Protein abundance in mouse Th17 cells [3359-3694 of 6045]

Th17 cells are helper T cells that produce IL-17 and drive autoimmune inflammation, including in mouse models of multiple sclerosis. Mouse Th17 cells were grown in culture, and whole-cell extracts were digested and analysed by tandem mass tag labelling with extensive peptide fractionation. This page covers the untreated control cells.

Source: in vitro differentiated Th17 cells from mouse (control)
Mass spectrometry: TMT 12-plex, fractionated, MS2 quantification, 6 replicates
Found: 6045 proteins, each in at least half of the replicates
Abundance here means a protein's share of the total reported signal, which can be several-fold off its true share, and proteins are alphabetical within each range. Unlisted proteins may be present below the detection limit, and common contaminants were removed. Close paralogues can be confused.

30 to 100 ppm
1810009A15Rik (Uncharacterized protein C11orf98 homolog); Abt1 (Activator of basal transcription 1); Acad10 (Acyl-CoA dehydrogenase family member 10); Acsl1 (Long-chain-fatty-acid--CoA ligase 1); Actr1b (Beta-centractin); Adam17 (Disintegrin and metalloproteinase domain-containing protein 17); Add3 (Gamma-adducin); Ado (2-aminoethanethiol dioxygenase); Agap3 (Arf-GAP with GTPase, ANK repeat and PH domain-containing protein 3); Aida (Axin interactor, dorsalization-associated protein); Akr7a2 (Aflatoxin B1 aldehyde reductase member 2); Alkbh5 (RNA demethylase ALKBH5); Ankfy1 (Rabankyrin-5); Ankrd12 (Ankyrin repeat domain 12); Ankrd13a (Ankyrin repeat domain-containing protein 13A).
Ankrd44 (Serine/threonine-protein phosphatase 6 regulatory ankyrin repeat subunit B); Anks1a (Ankyrin repeat and SAM domain-containing protein 1A); Ap2s1 (AP-2 complex subunit sigma); Appl1 (DCC-interacting protein 13-alpha); Arap1 (Arf-GAP with Rho-GAP domain, ANK repeat and PH domain-containing protein 1); Arglu1 (Arginine and glutamate-rich protein 1); Arhgap18 (Rho GTPase-activating protein 18); Arl8b (ADP-ribosylation factor-like protein 8B); Arsk (Arylsulfatase K); Atg12 (Ubiquitin-like protein ATG12); B3GNT2 (N-acetyllactosaminide beta-1,3-N-acetylglucosaminyltransferase 2); Babam1 (BRISC and BRCA1-A complex member 1); BC031181 (UPF0729 protein C18orf32 homolog); Bcl11b (B-cell lymphoma/leukemia 11B); Bcl2l1 (Bcl-2-like protein 1).
Bloc1s1 (Biogenesis of lysosome-related organelles complex 1 subunit 1); Bola1 (BolA-like protein 1); Brpf1 (Peregrin); Casp8ap2 (CASP8-associated protein 2); Cbx1 (Chromobox protein homolog 1); Ccny (Cyclin-Y); Cd3g (T-cell surface glycoprotein CD3 gamma chain); Cd40lg (CD40 ligand); Cds2 (Phosphatidate cytidylyltransferase); Cggbp1 (CGG triplet repeat-binding protein 1); Chp1 (Calcineurin B homologous protein 1); Cisd2 (CDGSH iron-sulfur domain-containing protein 2); Clta (Clathrin light chain A); Cnnm3 (Metal transporter CNNM3); Cog6 (Conserved oligomeric Golgi complex subunit 6).
Cog8 (Conserved oligomeric Golgi complex subunit 8); Commd5 (COMM domain-containing protein 5); Cops7b (COP9 signalosome complex subunit 7b); Cox6b1 (Cytochrome c oxidase subunit 6B1); Cpsf3 (Cleavage and polyadenylation specificity factor subunit 3); Cpt1a (Carnitine O-palmitoyltransferase 1, liver isoform); Crlf2 (Cytokine receptor-like factor 2); Crtc2 (CREB-regulated transcription coactivator 2); Cryz (Quinone oxidoreductase); Csnk1d (Casein kinase I isoform delta); Csnk2a1 (Casein kinase II subunit alpha); Cstf2t (Cleavage stimulation factor subunit 2 tau variant); D17h6s53e (Uncharacterized protein C6orf47 homolog); D8Ertd738e (Leydig cell tumor 10 kDa protein homolog); Dbt (Lipoamide acyltransferase component of branched-chain alpha-keto acid dehydrogenase complex, mitochondrial).
Dhps (Deoxyhypusine synthase); Dlgap4 (Disks large-associated protein 4); Dock6 (Dedicator of cytokinesis protein 6); Dot1l (Histone-lysine N-methyltransferase, H3 lysine-79 specific); Dpy19l3 (Protein C-mannosyl-transferase DPY19L3); Dpy30 (Protein dpy-30 homolog); Dynlrb1 (Dynein light chain roadblock-type 1); Ecsit (Evolutionarily conserved signaling intermediate in Toll pathway, mitochondrial); Eif2ak3 (Eukaryotic translation initiation factor 2-alpha kinase 3); Eif2ak4 (eIF-2-alpha kinase GCN2); Eif2b4 (Translation initiation factor eIF2B subunit delta); Emc10 (ER membrane protein complex subunit 10); Enpp1 (Ectonucleotide pyrophosphatase/phosphodiesterase 1, isoform CRA_d); Ensa (Alpha-endosulfine); Epm2aip1 (EPM2A-interacting protein 1).
Ercc5 (DNA excision repair protein ERCC-5); Erich1 (Glutamate-rich 1); Ermn (Ermin); Eurl (Protein EURL homolog); Exosc3 (Exosome complex component RRP40); Fas (Tumor necrosis factor receptor superfamily member 6); Fcf1 (rRNA-processing protein FCF1 homolog); Fgd3 (FYVE, RhoGEF and PH domain-containing protein 3); Filip1l (Filamin A-interacting protein 1-like); Fli1 (Friend leukemia integration 1 transcription factor); Flywch1 (FLYWCH-type zinc finger-containing protein 1); Fosl2 (Fos-related antigen 2); Ftl1 (Ferritin light chain 1); Gaa (Lysosomal alpha-glucosidase); Gclc (Glutamate--cysteine ligase catalytic subunit).
Ggps1 (Geranylgeranyl pyrophosphate synthase); Gimap1 (GTPase IMAP family member 1); Gipc1 (PDZ domain-containing protein GIPC1); Gm20431 (TMEM189-UBE2V1 readthrough); Gm20498 (Synaptojanin-2-binding protein); Gnb1 (Guanine nucleotide-binding protein G(I)/G(S)/G(T) subunit beta-1); Golph3l (Golgi phosphoprotein 3-like); Gon4l (GON-4-like protein); Gpalpp1 (GPALPP motifs-containing protein 1); Gripap1 (GRIP1-associated protein 1); Gstp1 (Glutathione S-transferase P 1); Gstz1 (Maleylacetoacetate isomerase); Gtf3c4 (General transcription factor 3C polypeptide 4); Gtpbp1 (GTP-binding protein 1); Haus6 (HAUS augmin-like complex, subunit 6).
Hax1 (HCLS1-associated protein X-1); Herc4 (Probable E3 ubiquitin-protein ligase HERC4); Hirip3 (HIRA-interacting protein 3); Hjurp (Holliday junction recognition protein); Hook1 (Protein Hook homolog 1); Icos (Inducible T-cell costimulator); Idh3g (Isocitrate dehydrogenase [NAD] subunit gamma 1, mitochondrial); Ilvbl (2-hydroxyacyl-CoA lyase 2); Imp4 (U3 small nucleolar ribonucleoprotein protein IMP4); Inppl1 (Phosphatidylinositol 3,4,5-trisphosphate 5-phosphatase 2); Ints15 (Integrator complex subunit 15); Ints8 (Integrator complex subunit 8); Irf6 (Interferon regulatory factor 6); Irgm2 (Immunity-related GTPase family M protein 2); Isyna1 (Inositol-3-phosphate synthase 1).
Itgb7 (Integrin beta-7); Itpk1 (Inositol-tetrakisphosphate 1-kinase); Itpkb (Kinase); Jpt2 (Jupiter microtubule associated homolog 2); Kat14 (Cysteine-rich protein 2-binding protein); Katnb1 (Katanin p80 WD40 repeat-containing subunit B1); Kdm3b (Lysine-specific demethylase 3B); Keap1 (Kelch-like ECH-associated protein 1); Khdc4 (KH homology domain-containing protein 4); Kidins220 (Kinase D-interacting substrate 220); Kif1b (Kinesin-like protein KIF1B); Kif3a (Kinesin-like protein KIF3A); Klc3 (Kinesin light chain 3); Knop1 (Lysine-rich nucleolar protein 1); Kxd1 (KxDL motif-containing protein 1).
Kyat3 (Kynurenine--oxoglutarate transaminase 3); Lactb2 (Endoribonuclease LACTB2); Lamp2 (Lysosome-associated membrane glycoprotein 2); Lancl1 (Glutathione S-transferase LANCL1); Lemd2 (LEM domain-containing protein 2); Lgals3 (Galectin-3); Lpcat4 (Lysophospholipid acyltransferase LPCAT4); Ltv1 (Protein LTV1 homolog); Maco1 (Macoilin); Mad2l1bp (MAD2L1-binding protein); Man1b1 (Endoplasmic reticulum mannosyl-oligosaccharide 1,2-alpha-mannosidase); Manf (Mesencephalic astrocyte-derived neurotrophic factor); Map1lc3b (Microtubule-associated protein 1 light chain 3 beta); Map2k6 (Dual specificity mitogen-activated protein kinase kinase 6); Map2k7 (Dual specificity mitogen-activated protein kinase kinase 7).
Map4k2 (Mitogen-activated protein kinase kinase kinase kinase 2); Map6 (Microtubule-associated protein 6); Mcat (Malonyl-CoA-acyl carrier protein transacylase, mitochondrial); Med15 (Mediator of RNA polymerase II transcription subunit 15); Med16 (Mediator of RNA polymerase II transcription subunit 16); Melk (Maternal embryonic leucine zipper kinase); Mepce (7SK snRNA methylphosphate capping enzyme); Mettl13 (eEF1A lysine and N-terminal methyltransferase); Mief1 (Mitochondrial dynamics protein MID51); Mllt1 (Btk-PH-domain binding protein); Mmgt1 (ER membrane protein complex subunit 5); Mnat1 (CDK-activating kinase assembly factor MAT1); Mon2 (Protein MON2 homolog); Mphosph6 (M-phase phosphoprotein 6); Mprip (Myosin phosphatase Rho-interacting protein).
Mrpl20 (Large ribosomal subunit protein bL20m); Mrpl24 (Large ribosomal subunit protein uL24m); Mrpl41 (Large ribosomal subunit protein mL41); Mrpl46 (Large ribosomal subunit protein mL46); Mrpl55 (Large ribosomal subunit protein mL55); Mrpl58 (Large ribosomal subunit protein mL62); Msl1 (Male-specific lethal 1 homolog); Mtap (S-methyl-5'-thioadenosine phosphorylase); Mtch1 (Mitochondrial carrier homolog 1); Mthfsd (Methenyltetrahydrofolate synthase domain-containing protein); Mtmr1 (Phosphatidylinositol-3-phosphate phosphatase MTMR1); Mtmr2 (Phosphatidylinositol-3,5-bisphosphate 3-phosphatase MTMR2); Mtmr9 (Myotubularin-related protein 9); Mtpn (Myotrophin); Mvb12a (Multivesicular body subunit 12A).
Naxe (NAD(P)H-hydrate epimerase); Ncaph2 (Condensin-2 complex subunit H2); Ncoa3 (Nuclear receptor coactivator); Ndc1 (Nucleoporin NDC1); Ndufaf4 (NADH dehydrogenase [ubiquinone] 1 alpha subcomplex assembly factor 4); Ndufb8 (NADH dehydrogenase [ubiquinone] 1 beta subcomplex subunit 8, mitochondrial); Ndufb9 (NADH dehydrogenase [ubiquinone] 1 beta subcomplex subunit 9); Ndufs3 (NADH dehydrogenase [ubiquinone] iron-sulfur protein 3, mitochondrial); Nf2 (Merlin); Nfu1 (NFU1 iron-sulfur cluster scaffold homolog, mitochondrial); Ngly1 (Peptide-N(4)-(N-acetyl-beta-glucosaminyl)asparagine amidase); Nmes1 (Normal mucosa of esophagus-specific gene 1 protein); Nptn (Neuroplastin); Nsmce2 (E3 SUMO-protein ligase NSE2); Nucks1 (Nuclear ubiquitous casein and cyclin-dependent kinase substrate 1).
Paip1 (Polyadenylate-binding protein-interacting protein 1); Pan2 (PAN2-PAN3 deadenylation complex catalytic subunit Pan2); Paox (Peroxisomal N(1)-acetyl-spermine/spermidine oxidase); Parp16 (Protein mono-ADP-ribosyltransferase PARP16); Pask (PAS domain-containing serine/threonine-protein kinase); Pex13 (Peroxisomal membrane protein PEX13); Pfdn1 (Prefoldin subunit 1); Pfkfb3 (6-phosphofructo-2-kinase/fructose-2, 6-biphosphatase 3 splice variant 2); Pgm3 (Phosphoacetylglucosamine mutase); Phpt1 (14 kDa phosphohistidine phosphatase); Pih1d1 (PIH1 domain-containing protein 1); Pkp2 (Plakophilin-2); Plcd1 (1-phosphatidylinositol 4,5-bisphosphate phosphodiesterase delta-1); Plcl2 (Inactive phospholipase C-like protein 2); Pno1 (RNA-binding protein PNO1).
Pnpla7 (Patatin-like phospholipase domain-containing protein 7); Polr3f (DNA-directed RNA polymerase III subunit RPC6); Pou2f2 (POU domain, class 2, transcription factor 2); Ppm1f (Protein phosphatase 1F); Ppp1r13l (RelA-associated inhibitor); Ppp3cb (Serine/threonine-protein phosphatase 2B catalytic subunit beta isoform); Ppp3cc (Serine/threonine-protein phosphatase 2B catalytic subunit gamma isoform); Prkcb (Protein kinase C beta type); Prkcq (Protein kinase C theta type); Prkrip1 (PRKR-interacting protein 1); Psap (Prosaposin); Psmb2 (Proteasome subunit beta type-2); Psmb9 (Proteasome subunit beta type); Ptges2 (Prostaglandin E synthase 2); Ptges3l (PTGES3L-AARSD1 readthrough).
Ptpmt1 (Phosphatidylglycerophosphatase and protein-tyrosine phosphatase 1); Ptpn22 (Tyrosine-protein phosphatase non-receptor type 22); Ptpn7 (Tyrosine-protein phosphatase non-receptor type 7); Pygl (Glycogen phosphorylase, liver form); Rab4b (Ras-related protein Rab-4B); Rab5a (Ras-related protein Rab-5A); Rac2 (Ras-related C3 botulinum toxin substrate 2); Rad18 (E3 ubiquitin-protein ligase RAD18); Rad51ap1 (RAD51-associated protein 1); Rala (Ras-related protein Ral-A); Ralgapa2 (Ral GTPase-activating protein subunit alpha-2); Rassf1 (Ras association domain-containing protein 1); Rbbp9 (Serine hydrolase RBBP9); Rbsn (Rabenosyn-5); Rcsd1 (CapZ-interacting protein).
Rer1 (Protein RER1); Rgs14 (Regulator of G-protein signaling 14); Rlf (Rearranged L-myc fusion sequence); Rnaset2a (Ribonuclease T2-A); Rnf169 (E3 ubiquitin-protein ligase RNF169); Rnf2 (E3 ubiquitin-protein ligase RING2); Rras (Ras-related protein R-Ras); Rrm2 (Ribonucleoside-diphosphate reductase subunit M2); Rsbn1 (Lysine-specific demethylase 9); Scly (Selenocysteine lyase); Scyl1 (N-terminal kinase-like protein); Sdcbp2 (Syntenin-2); Sec14l1 (SEC14-like protein 1); Sell (L-selectin); Septin6 (Septin-6).
Serpinb9 (Leukocyte elastase inhibitor); Sh3glb2 (Endophilin-B2); Sin3b (Paired amphipathic helix protein Sin3b); Skap1 (Src kinase-associated phosphoprotein 1); Slc12a2 (Solute carrier family 12 member 2); Slc25a10 (Mitochondrial dicarboxylate carrier); Slc30a9 (Proton-coupled zinc antiporter SLC30A9, mitochondrial); Slc35a4 (Probable UDP-sugar transporter protein SLC35A4); Smarcd1 (SWI/SNF-related matrix-associated actin-dependent regulator of chromatin subfamily D member 1); Spag5 (Sperm-associated antigen 5); Spata13 (Spermatogenesis-associated protein 13); Spcs1 (Signal peptidase complex subunit 1); Spcs3 (Signal peptidase complex subunit 3); Specc1l (Cytospin-A); Spg11 (Spatacsin).
Spin4 (Spindlin-4); Srm (Spermidine synthase); Stk11ip (Serine/threonine-protein kinase 11-interacting protein); Stx6 (Syntaxin-6); Sumo1 (Small ubiquitin-related modifier 1); Supt7l (STAGA complex 65 subunit gamma); Tada2b (Transcriptional adapter); Taf4 (TATA-box-binding protein-associated factor 4); Taf6l (TAF6-like RNA polymerase II p300/CBP-associated factor-associated factor 65 kDa subunit 6L); Tatdn2 (TatD DNase domain-containing 2); Tefm (Transcription elongation factor, mitochondrial); Tep1 (Telomerase protein component 1); Terf1 (Telomeric repeat-binding factor 1); Tet2 (Methylcytosine dioxygenase TET2); Tgfbi (Transforming growth factor-beta-induced protein ig-h3).
Tgs1 (Trimethylguanosine synthase); Thy1 (Thy-1 membrane glycoprotein); Tigd2 (Tigger transposable element-derived protein 2); Timm8a1 (Mitochondrial import inner membrane translocase subunit Tim8 A); Timm9 (Mitochondrial import inner membrane translocase subunit Tim9); Tiprl (TIP41-like protein); Tmc6 (Transmembrane channel-like protein 6); Tmcc1 (Transmembrane and coiled-coil domains protein 1); Tmem11 (Transmembrane protein 11, mitochondrial); Tmem131 (Transmembrane protein 131); Tmem186 (Transmembrane protein 186); Tmem35a (Novel acetylcholine receptor chaperone); Tmx2 (Thioredoxin-related transmembrane protein 2); Tor1a (Torsin-1A); Tor1b (Torsin-1B).
Tpp1 (Tripeptidyl-peptidase 1); Tra2a (Transformer-2 protein homolog alpha); Traf2 (TNF receptor-associated factor 2); Trappc13 (Trafficking protein particle complex subunit 13); Trappc5 (Trafficking protein particle complex subunit 5); Trim12c (Tripartite motif-containing 12C); Tsc2 (Tuberin); Tsen34 (tRNA-splicing endonuclease subunit Sen34); Tstd3 (Thiosulfate sulfurtransferase/rhodanese-like domain-containing protein 3); Ttc9c (Tetratricopeptide repeat protein 9C); Tulp3 (Tubby-related protein 3); Twf1 (Twinfilin-1); Tyw1 (S-adenosyl-L-methionine-dependent tRNA 4-demethylwyosine synthase TYW1); Uba7 (Ubiquitin-like modifier-activating enzyme 7); Ube2d3 (Ubiquitin-conjugating enzyme E2 D3).
Utp25 (U3 small nucleolar RNA-associated protein 25 homolog); Vps25 (Vacuolar protein-sorting-associated protein 25); Vps33b (Vacuolar protein sorting-associated protein 33B); Vps72 (Vacuolar protein sorting-associated protein 72 homolog); Vsir (V-type immunoglobulin domain-containing suppressor of T-cell activation); Wars2 (Tryptophan--tRNA ligase, mitochondrial); Washc1 (WASH complex subunit 1); Washc4 (WASH complex subunit 4); Wdr45 (WD repeat domain phosphoinositide-interacting protein 4); Wdr55 (WD repeat-containing protein 55); Wwox (WW domain-containing oxidoreductase); Xpo4 (Exportin-4); Ykt6 (Synaptobrevin homolog YKT6); Ythdf2 (YTH domain-containing family protein 2); Zbtb21 (Zinc finger and BTB domain-containing 21).
Zfand2b (AN1-type zinc finger protein 2B); Zfp106 (Zinc finger protein 106); Zmiz1 (Zinc finger MIZ domain-containing protein 1); Znf318 (Zinc finger protein 318); Znf431 (Zinc finger protein 431); Znf865 (Zinc finger protein 865).